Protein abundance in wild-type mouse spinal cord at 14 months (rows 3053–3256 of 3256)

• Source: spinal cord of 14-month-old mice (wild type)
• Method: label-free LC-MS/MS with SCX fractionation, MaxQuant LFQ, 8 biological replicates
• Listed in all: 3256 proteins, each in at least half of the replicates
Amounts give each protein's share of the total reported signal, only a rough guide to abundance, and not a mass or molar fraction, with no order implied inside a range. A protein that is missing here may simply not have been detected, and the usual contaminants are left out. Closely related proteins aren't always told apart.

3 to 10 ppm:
• Acox1 (Peroxisomal acyl-coenzyme A oxidase 1) [Q9R0H0]
• Actl6a (Actin-like protein 6A) [Q9Z2N8]
• Adarb1 (Double-stranded RNA-specific editase 1) [Q91ZS8]
• Adcy5 (Adenylate cyclase type 5) [P84309]
• Adcy8 (Adenylate cyclase type 8) [P97490]
• Aftph (Aftiphilin) [Q80WT5]
• Agap2 (Arf-GAP with GTPase, ANK repeat and PH domain-containing protein 2) [Q3UHD9]
• Ago1 (Protein argonaute-1) [Q8CJG1]
• Agt (Angiotensinogen) [P11859]
• Akap10 (A-kinase anchor protein 10, mitochondrial) [O88845]
• Akt3 (RAC-gamma serine/threonine-protein kinase) [Q9WUA6]
• Ano6 (Anoctamin-6) [Q6P9J9]
• Anxa1 (Annexin A1) [P10107]
• Ap3s2 (AP-3 complex subunit sigma-2) [Q8BSZ2]
• Arfip1 (Arfaptin-1) [G5E8V9]
• Arhgef1 (Rho guanine nucleotide exchange factor 1) [Q61210]
• Asph (Aspartyl/asparaginyl beta-hydroxylase) [Q8BSY0]
• Asphd2 (Aspartate beta-hydroxylase domain-containing protein 2) [Q80VP9]
• Atg4b (Cysteine protease) [A0A0R4J065]
• Atg7 (Ubiquitin-like modifier-activating enzyme ATG7) [Q9D906]
• Atl2 (Atlastin-2) [Q6PA06]
• Atp13a1 (Endoplasmic reticulum transmembrane helix translocase) [Q9EPE9]
• AW551984 (von Willebrand factor A domain-containing protein 5A) [Q8BGF0]
• Bckdha (2-oxoisovalerate dehydrogenase subunit alpha, mitochondrial) [P50136]
• Bckdk (Branched-chain alpha-ketoacid dehydrogenase kinase) [O55028]
• Bloc1s1 (Biogenesis of lysosome-related organelles complex 1 subunit 1) [O55102]
• Bnip1 (Vesicle transport protein SEC20) [Q6QD59]
• C4b (Complement C4-B) [P01029]
• Cacna1b (Voltage-dependent N-type calcium channel subunit alpha-1B) [O55017]
• Cacnb3 (Voltage-dependent L-type calcium channel subunit beta-3) [P54285]
• Camk2n2 (Calcium/calmodulin-dependent protein kinase II inhibitor 2) [Q78WH7]
• Camk4 (Calcium/calmodulin-dependent protein kinase type IV) [P08414]
• Camsap2 (Calmodulin-regulated spectrin-associated protein 2) [Q8C1B1]
• Cbarp (Voltage-dependent calcium channel beta subunit-associated regulatory protein) [Q66L44]
• Ccar1 (Cell division cycle and apoptosis regulator protein 1) [Q8CH18]
• Ccdc28a (Coiled-coil domain containing 28A) [Q3UFK1]
• Cd151 (CD151 antigen) [O35566]
• Cdh11 (Cadherin-11) [P55288]
• Cdr2l (Cerebellar degeneration-related protein 2-like) [A2A6T1]
• Celf1 (CUGBP Elav-like family member 1) [P28659]
• Cep97 (Centrosomal protein of 97 kDa) [Q9CZ62]
• Chat (Choline O-acetyltransferase) [Q03059]
• Chdh (Choline dehydrogenase, mitochondrial) [Q8BJ64]
• Chmp7 (Charged multivesicular body protein 7) [Q8R1T1]
• Chtop (Chromatin target of PRMT1 protein) [Q9CY57]
• Commd1 (COMM domain-containing protein 1) [Q8K4M5]
• Cops7b (COP9 signalosome complex subunit 7b) [Q8BV13]
• Cps1 (Carbamoyl-phosphate synthase [ammonia], mitochondrial) [Q8C196]
• Crot (Peroxisomal carnitine O-octanoyltransferase) [Q9DC50]
• Cryzl1 (Quinone oxidoreductase-like protein 1) [Q921W4]
• Dcxr (L-xylulose reductase) [Q91X52]
• Dda1 (DET1- and DDB1-associated protein 1) [Q9D9Z5]
• Dhrs7b (Dehydrogenase/reductase SDR family member 7B) [Q99J47]
• Dis3l2 (DIS3-like exonuclease 2) [Q8CI75]
• Dnajc13 (DnaJ heat shock protein family (Hsp40) member C13) [G3X922]
• Dnajc19 (Mitochondrial import inner membrane translocase subunit TIM14) [Q9CQV7]
• Doc2a (Double C2-like domain-containing protein alpha) [Q7TNF0]
• Dtd2 (D-aminoacyl-tRNA deacylase 2) [Q8BHA3]
• Emc3 (ER membrane protein complex subunit 3) [Q99KI3]
• Enpp4 (Bis(5'-adenosyl)-triphosphatase enpp4) [Q8BTJ4]
• Epha4 (Ephrin type-A receptor 4) [Q03137]
• Eps8 (Epidermal growth factor receptor kinase substrate 8) [Q08509]
• Erc1 (ELKS/Rab6-interacting/CAST family member 1) [Q99MI1]
• Evi5 (Ecotropic viral integration site 5 protein) [P97366]
• Evi5l (Ecotropic viral integration site 5 like) [H3BL92]
• Faah (Fatty-acid amide hydrolase 1) [O08914]
• Faf1 (FAS-associated factor 1) [P54731]
• Frmd4a (FERM domain-containing protein 4A) [Q8BIE6]
• Fyco1 (FYVE and coiled-coil domain-containing protein 1) [Q8VDC1]
• Gabbr2 (Gamma-aminobutyric acid type B receptor subunit 2) [Q80T41]
• Gas7 (Growth arrest-specific protein 7) [Q60780]
• Gbp2 (Guanylate-binding protein 2) [Q9Z0E6]
• Golga1 (Golgin subfamily A member 1) [Q9CW79]
• Gtpbp1 (GTP-binding protein 1) [O08582]
• Hebp1 (Heme-binding protein 1) [Q9R257]
• Higd2a (HIG1 domain family member 2A) [Q9CQJ1]
• Hs1bp3 (HCLS1-binding protein 3) [Q3TC93]
• Htra1 (Serine protease HTRA1) [Q9R118]
• Itga7 (Integrin alpha-7) [Q61738]
• Itih5 (Inter-alpha-trypsin inhibitor heavy chain H5) [Q8BJD1]
• Kcmf1 (E3 ubiquitin-protein ligase KCMF1) [Q80UY2]
• Kidins220 (Kinase D-interacting substrate of 220 kDa) [A0A1Y7VMH7]
• Kif3c (Kinesin-like protein KIF3C) [O35066]
• Kifbp (KIF-binding protein) [Q6ZPU9]
• Larp6 (La-related protein 6) [Q8BN59]
• Lima1 (LIM domain and actin-binding protein 1) [Q9ERG0]
• Lmcd1 (LIM and cysteine-rich domains protein 1) [Q8VEE1]
• Lpcat4 (Lysophospholipid acyltransferase LPCAT4) [Q6NVG1]
• Lrba (Lipopolysaccharide-responsive and beige-like anchor protein) [Q9ESE1]
• Luc7l (Putative RNA-binding protein Luc7-like 1) [Q9CYI4]
• Luc7l2 (Putative RNA-binding protein Luc7-like 2) [Q7TNC4]
• Luc7l3 (Luc7-like protein 3) [Q5SUF2]
• Lyar (Cell growth-regulating nucleolar protein) [Q08288]
• Magi3 (Membrane-associated guanylate kinase, WW and PDZ domain-containing protein 3) [Q9EQJ9]
• Man2b1 (Lysosomal alpha-mannosidase) [O09159]
• Map1s (Microtubule-associated protein 1S) [Q8C052]
• Map3k4 (Mitogen-activated protein kinase kinase kinase 4) [O08648]
• Map4k4 (non-specific serine/threonine protein kinase) [B2RUE8]
• Map4k5 (Mitogen-activated protein kinase kinase kinase kinase 5) [Q8BPM2]
• Mcur1 (Mitochondrial calcium uniporter regulator 1) [Q9CXD6]
• Mfap1b/Mfap1a (Microfibrillar-associated protein 1B) [C0HKD9]
• Mindy2 (Ubiquitin carboxyl-terminal hydrolase MINDY-2) [Q6PDI6]
• Mocs2 (Molybdopterin synthase sulfur carrier subunit) [Q9Z224]
• Mrpl16 (Large ribosomal subunit protein uL16m) [Q99N93]
• Mrps34 (Small ribosomal subunit protein mS34) [Q9JIK9]
• Mrps7 (Small ribosomal subunit protein uS7m) [Q80X85]
• Mta1 (Metastasis-associated protein MTA1) [Q8K4B0]
• Mtif2 (Translation initiation factor IF-2, mitochondrial) [Q91YJ5]
• Myh7 (Myosin-7) [Q91Z83]
• Nectin1 (Nectin-1) [Q9JKF6]
• Nolc1 (Nucleolar and coiled-body phosphoprotein 1) [E9Q5C9]
• Nup54 (Nuclear pore complex protein Nup54) [Q8BTS4]
• Nup93 (Nuclear pore complex protein Nup93) [Q8BJ71]
• Nup98 (Nuclear pore complex protein Nup98-Nup96) [Q6PFD9]
• Ocrl (Inositol polyphosphate 5-phosphatase OCRL) [Q6NVF0]
• Oxnad1 (Oxidoreductase NAD-binding domain-containing protein 1) [Q8VE38]
• Pabpn1 (Polyadenylate-binding protein 2) [Q8CCS6]
• Pcdh7 (Protocadherin 7) [E9Q2S0]
• Pcsk2 (Neuroendocrine convertase 2) [P21661]
• Pde1a (Dual specificity calcium/calmodulin-dependent 3',5'-cyclic nucleotide phosphodiesterase 1A) [Q61481]
• Pde1c (Dual specificity calcium/calmodulin-dependent 3',5'-cyclic nucleotide phosphodiesterase 1C) [Q64338]
• Pgrmc2 (Membrane-associated progesterone receptor component 2) [Q80UU9]
• Phkb (Phosphorylase b kinase regulatory subunit beta) [Q7TSH2]
• Pik3r1 (Phosphatidylinositol 3-kinase regulatory subunit alpha) [P26450]
• Plbd2 (Putative phospholipase B-like 2) [Q3TCN2]
• Plcl2 (Inactive phospholipase C-like protein 2) [Q8K394]
• Plcxd3 (PI-PLC X domain-containing protein 3) [Q8BLJ3]
• Plekhd1 (Pleckstrin homology domain-containing family D member 1) [B2RPU2]
• Poglut1 (Protein O-glucosyltransferase 1) [Q8BYB9]
• Ppp1r12b (Protein phosphatase 1 regulatory subunit 12B) [Q8BG95]
• Prex1 (Phosphatidylinositol 3,4,5-trisphosphate-dependent Rac exchanger 1 protein) [Q69ZK0]
• Prpf40a (Pre-mRNA-processing factor 40 homolog A) [Q9R1C7]
• Psmg1 (Proteasome assembly chaperone 1) [Q9JK23]
• Q8VE95 (UPF0598 protein C8orf82 homolog)
• Qrsl1 (Glutamyl-tRNA(Gln) amidotransferase subunit A, mitochondrial) [Q9CZN8]
• Rab22a (Ras-related protein Rab-22A) [P35285]
• Rab39b (Ras-related protein Rab-39B) [Q8BHC1]
• Rapgef1 (CRK SH3-binding GNRP) [A1L338]
• Rasal2 (RAS protein activator like 2) [D3YUS5]
• Rbsn (Rabenosyn-5) [Q80Y56]
• Rcsd1 (CapZ-interacting protein) [Q3UZA1]
• Reep1 (Receptor expression-enhancing protein 1) [Q8BGH4]
• Rgs17 (Regulator of G-protein signaling 17) [Q9QZB0]
• Rgs3 (Regulator of G-protein signaling 3) [Q9DC04]
• Rilpl1 (RILP-like protein 1) [Q9JJC6]
• Rnf11 (RING finger protein 11) [Q9QYK7]
• Rpa2 (Replication protein A 32 kDa subunit) [Q62193]
• Sbf2 (Myotubularin-related protein 13) [E9PXF8]
• Sec63 (Translocation protein SEC63 homolog) [Q8VHE0]
• Shank2 (SH3 and multiple ankyrin repeat domains protein 2) [Q80Z38]
• Sipa1l1 (Signal-induced proliferation-associated 1-like protein 1) [Q8C0T5]
• Sipa1l3 (Signal-induced proliferation-associated 1-like protein 3) [G3X9J0]
• Slc13a3 (Na(+)/dicarboxylate cotransporter 3) [Q91Y63]
• Slc4a3 (Anion exchange protein 3) [P16283]
• Slc7a2 (Cationic amino acid transporter 2) [P18581]
• Smarce1 (SWI/SNF-related matrix-associated actin-dependent regulator of chromatin subfamily E member 1) [O54941]
• Snx18 (Sorting nexin-18) [Q91ZR2]
• Spock2 (Testican-2) [Q9ER58]
• Srp54 (Signal recognition particle subunit SRP54) [P14576]
• Srr (Serine racemase) [Q9QZX7]
• Stk4 (Serine/threonine-protein kinase 4) [Q9JI11]
• Sugp2 (SURP and G-patch domain-containing protein 2) [Q8CH09]
• Sumo3 (Small ubiquitin-related modifier 3) [Q9Z172]
• Surf1 (Surfeit locus protein 1) [P09925]
• Synpo (Synaptopodin) [Q8CC35]
• Tacc2 (Transforming acidic coiled-coil-containing protein 2) [Q9JJG0]
• Tanc1 (Protein TANC1) [Q0VGY8]
• Taok2 (Serine/threonine-protein kinase TAO2) [Q6ZQ29]
• Tex2 (Testis-expressed protein 2) [Q6ZPJ0]
• Tmem151a (Transmembrane protein 151A) [Q6GQT5]
• Tmem63a (Mechanosensitive cation channel TMEM63A) [Q91YT8]
• Tnc (Tenascin) [Q80YX1]
• Tp53bp1 (TP53-binding protein 1) [P70399]
• Trappc1 (Trafficking protein particle complex subunit 1) [Q5NCF2]
• Trappc4 (Trafficking protein particle complex subunit 4) [Q9ES56]
• Trim36 (E3 ubiquitin-protein ligase Trim36) [Q80WG7]
• Trip12 (E3 ubiquitin-protein ligase TRIP12) [G5E870]
• Ttbk1 (Tau-tubulin kinase 1) [Q6PCN3]
• Ttc38 (Tetratricopeptide repeat protein 38) [A3KMP2]
• Ttyh3 (Protein tweety homolog 3) [Q6P5F7]
• Tulp3 (Tubby-related protein 3) [O88413]
• Tusc2 (Tumor suppressor candidate 2) [Q9WVF8]
• Txlna (Alpha-taxilin) [Q6PAM1]
• Ubap2 (Ubiquitin-associated protein 2) [Q91VX2]
• Uckl1 (Uridine-cytidine kinase-like 1) [Q91YL3]
• Ufsp2 (Ufm1-specific protease 2) [Q99K23]
• Usp31 (Ubiquitin carboxyl-terminal hydrolase) [E9Q6Y8]
• Usp4 (Ubiquitin carboxyl-terminal hydrolase 4) [P35123]
• Usp47 (Ubiquitin carboxyl-terminal hydrolase 47) [Q8BY87]
• Vamp5 (Vesicle-associated membrane protein 5) [Q9Z2P8]
• Vcam1 (Vascular cell adhesion protein 1) [P29533]
• Wdr45 (WD repeat domain phosphoinositide-interacting protein 4) [Q91VM3]
• Wdr5 (WD repeat-containing protein 5) [P61965]
• Wdr54 (WD repeat-containing protein 54) [Q9R0D8]
• Wdr77 (Methylosome protein WDR77) [Q99J09]
• Zc3h4 (Zinc finger CCCH domain-containing protein 4) [Q6ZPZ3]
• Znf385a (Zinc finger protein 385A) [Q8VD12]
• Znfx1 (NFX1-type zinc finger-containing protein 1) [Q8R151]
• Zw10 (Centromere/kinetochore protein zw10 homolog) [O54692]

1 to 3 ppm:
• Actn2 (Alpha-actinin-2) [Q9JI91]
• Ckmt2 (Creatine kinase S-type, mitochondrial) [Q6P8J7]
• Dnajc16 (DnaJ homolog subfamily C member 16) [Q80TN4]
• Stk10 (Serine/threonine-protein kinase 10) [O55098]
• Ttc27 (Tetratricopeptide repeat protein 27) [Q8CD92]